**Fstl3 Follistatin-related protein 3 in Mus musculus**

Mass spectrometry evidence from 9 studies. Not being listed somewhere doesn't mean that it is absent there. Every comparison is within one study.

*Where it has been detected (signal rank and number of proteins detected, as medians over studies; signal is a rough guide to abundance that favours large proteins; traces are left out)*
• urine: #510 of 1300 (2 studies, 260 to 760)
• cerebrospinal fluid: #1800 of 2800 (1 study)

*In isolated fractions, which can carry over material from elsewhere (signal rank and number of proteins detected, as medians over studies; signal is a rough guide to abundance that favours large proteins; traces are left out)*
• SCLC cells, extracellular vesicles: #680 of 2300 (1 study)
• pancreatic cancer cells, culture medium: #780 of 2800 (1 study)

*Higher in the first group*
• insulin (10 nM, 6 h) vs untreated, in conditioned serum-free medium of differentiated C2C12 myotubes: 1.7-fold (n=5)
• Foxn1 overexpression vs GFP control, both in hypoxia, in cultured mouse keratinocytes co-cultured with dermal fibroblasts: 5.2-fold

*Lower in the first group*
• trametinib plus nintedanib (3 days) vs untreated, in secreted proteins in concentrated culture supernatant of mouse 9091 pancreatic cancer cells: 3.4-fold (n=3)
• trametinib plus nintedanib (7 days) vs untreated, in secreted proteins in concentrated culture supernatant of mouse 9091 pancreatic cancer cells: 2.9-fold (n=3)
• 450 mOsm/l medium vs 350 mOsm/l control, both at 37 °C, in quiescent primary lung fibroblasts from mice, grown to confluence in culture: 1.3-fold (n=2)
• 32 °C vs 37 °C, both in 350 mOsm/l medium, in quiescent primary lung fibroblasts from mice, grown to confluence in culture: 1.8-fold (n=2)
• BB94 vs DMSO, in conditioned medium of cultured pancreatic cancer cells derived from KPCP mouse tumors: 1.7-fold (n=3)